Hordeum vulgare A0A287ICA1 Transket_pyr domain-containing protein

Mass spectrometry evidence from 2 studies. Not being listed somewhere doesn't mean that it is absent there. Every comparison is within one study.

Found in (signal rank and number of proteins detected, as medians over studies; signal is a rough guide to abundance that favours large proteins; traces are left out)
root — #280 of 1900 (1 study)
shoot — #430 of 1800 (1 study)
root tip — #910 of 3900 (1 study)

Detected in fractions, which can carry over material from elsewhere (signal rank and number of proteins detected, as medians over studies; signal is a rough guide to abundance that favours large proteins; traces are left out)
root tip, chromosome-depleted fraction — #1000 of 4200 (1 study)